Title: RDH11, Uncharacterized protein, Sus scrofa

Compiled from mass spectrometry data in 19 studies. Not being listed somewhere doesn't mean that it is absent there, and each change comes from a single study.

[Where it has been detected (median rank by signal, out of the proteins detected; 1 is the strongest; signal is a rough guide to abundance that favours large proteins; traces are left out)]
  granulosa cells [no. 470 of 3700 (2 studies, 400 to 540)]
  pancreas [no. 630 of 6500 (2 studies, 580 to 690)]
  cecum [no. 580 of 3500 (1 study)]
  bladder urothelium [no. 230 of 490 (1 study)]
  duodenum [no. 630 of 3500 (1 study)]
  liver [no. 700 of 3700 (2 studies, 620 to 770)]
  pancreatic ductal organoids [no. 1300 of 8300 (1 study)]
  stomach pylorus [no. 860 of 3000 (1 study)]
  pituitary gland [no. 1300 of 6400 (1 study)]
  ileum [no. 1100 of 3300 (1 study)]
  anterior pituitary cells [no. 1500 of 6400 (1 study)]
  jejunum [no. 1100 of 3500 (1 study)]
  stomach fundus [no. 1000 of 2400 (1 study)]
  proximal colon [no. 1300 of 3500 (1 study)]
  kidney [no. 1500 of 3300 (1 study)]
  caudate nucleus [no. 2000 of 5100 (1 study)]
  distal colon [no. 1800 of 3200 (1 study)]
  heart left ventricle [no. 2000 of 3500 (1 study)]
  lung [no. 2700 of 6100 (1 study)]
  lung [no. 2400 of 4600 (1 study)]
  endometrium [no. 2600 of 5100 (1 study)]
  cerebral cortex [no. 2700 of 4600 (1 study)]

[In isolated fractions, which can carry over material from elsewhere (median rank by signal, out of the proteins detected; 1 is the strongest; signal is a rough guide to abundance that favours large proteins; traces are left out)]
  gastric parietal cells, stimulation-associated vesicles [no. 570 of 2400 (1 study)]

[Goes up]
  longissimus dorsi muscle of large-body Lijiang pigs; 6 months vs 0 months old, large-body Lijiang pigs: 3.2× (n=3)